Chlorocebus sabaeus PTER (Phosphotriesterase related)

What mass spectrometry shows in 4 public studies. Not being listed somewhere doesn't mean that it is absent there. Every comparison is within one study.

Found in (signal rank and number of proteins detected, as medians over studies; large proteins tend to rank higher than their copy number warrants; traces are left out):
Vero E6 cells (Chlorocebus sabaeus with Severe acute respiratory syndrome coronavirus 2); #1000 of 4400 (3 studies, 710 to 2400)
COS-7 cells; #1600 of 7900 (1 study)
Vero E6 cells; #1300 of 5100 (2 studies, 560 to 2000)